Cwh43 – PGAP2-interacting protein in Mus musculus

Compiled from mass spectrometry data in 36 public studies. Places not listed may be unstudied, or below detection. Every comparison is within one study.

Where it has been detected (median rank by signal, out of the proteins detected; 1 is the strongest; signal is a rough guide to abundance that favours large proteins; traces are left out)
  sperm; #370 of 4200 (3 studies, 360 to 710)
  gastric epithelial cells; #570 of 4400 (1 study)
  stomach; #2300 of 7700 (3 studies, 2100 to 4400)
  intestinal epithelial cells; #2300 of 7300 (1 study)
  submandibular gland; #1700 of 3900 (1 study)
  colon epithelial cells; #2300 of 5800 (4 studies, 1500 to 3200)
  kidney tubules; #2700 of 6600 (1 study)
  colon epithelium (Mus musculus with Citrobacter rodentium); #2800 of 6300 (1 study)
  kidney; #3100 of 6200 (6 studies, 2400 to 4000)
  intestinal crypts; #2500 of 4100 (1 study)
  proximal colon; #3100 of 5900 (1 study)
  paw skin; #3400 of 6900 (2 studies, 3000 to 3700)
  small intestine; #3400 of 6900 (1 study)
  sublingual gland; #2600 of 3900 (1 study)
  Paneth cells (Mus musculus with Salmonella enterica); #3000 of 4600 (1 study)
  Paneth cells; #3100 of 4600 (1 study)
  LM3 cells; #3600 of 5800 (1 study)
  colon; #5200 of 9400 (2 studies, 4700 to 5700)
  large intestine; #4800 of 7300 (1 study)
  glomeruli; #6200 of 9700 (1 study)

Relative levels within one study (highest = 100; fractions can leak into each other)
  stomach 100, large intestine 30
  fractions of 4T1 cells: 2800 g pellet 100, motile vesicles 83, blebbisomes 35, large extracellular vesicles 31

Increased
  isolated colonic epithelial cells of mice; epithelial Dhps deletion vs floxed control, both infected with Citrobacter rodentium: 2.3-fold (n=3)
  EpCAM+ colonic epithelial cells sorted from distal colon of C57BL/6 mice; wild-type C. rodentium-attached cells (6 dpi) vs uninfected: 1.7-fold (n=3)
  EpCAM+ colonic epithelial cells sorted from distal colon of C57BL/6 mice; CRM12 C. rodentium-attached cells (6 dpi) vs uninfected: 1.4-fold (n=3)
  EpCAM+ colonic epithelial cells sorted from distal colon of C57BL/6 mice; C. rodentium-attached vs non-attached cells, CRM12 infection at 6 dpi: 1.7-fold (n=3)
  mouse embryonic fibroblasts and early iPSC colonies during reprogramming with Yamanaka factors; day 3 vs day 0 of reprogramming, wild-type: quantified only in WT day 3 (n=3)
  mouse embryonic fibroblasts and early iPSC colonies during reprogramming with Yamanaka factors; day 3 vs day 0 of reprogramming, CYLD-deficient: quantified only in KO day 3 (n=3)
  kidney of C57BL/6J mice; 4 weeks vs 1 week of age: 2.9-fold (n=10)
  back skin of adult mice; imiquimod with vehicle gel vs vehicle gel only: 1.7-fold (n=6)

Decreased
  mouse embryonic fibroblasts and early iPSC colonies during reprogramming with Yamanaka factors; CYLD-deficient vs wild-type, day 4 of reprogramming: 1.7-fold (n=3)
  intestinal epithelial cells isolated from the colon of mice; wild-type Citrobacter rodentium infection vs uninfected: 1.4-fold (n=2)
  mini-gut organoids grown from mouse Lgr5+ intestinal stem cells in Matrigel; differentiated enterocyte-like state (Wnt inhibition with IWP-2) vs crypt-like state (Wnt stimulation with CHIR99021): 5.1-fold (n=3)
  mini-gut organoids grown in Matrigel from mouse Lgr5+ intestinal stem cells; differentiated (Wnt inhibition, IWP-2) vs crypt-like (Wnt stimulation, CHIR99021): 5.1-fold (n=3)

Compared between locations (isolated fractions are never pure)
  extracellular vesicles from mouse 4T1 breast cancer cells; MoVes vs large EVs: 2.3-fold higher (n=3)
  Mus musculus nuclear extract; kidney vs liver, ZT10: quantified only in Kidney ZT10 (n=3)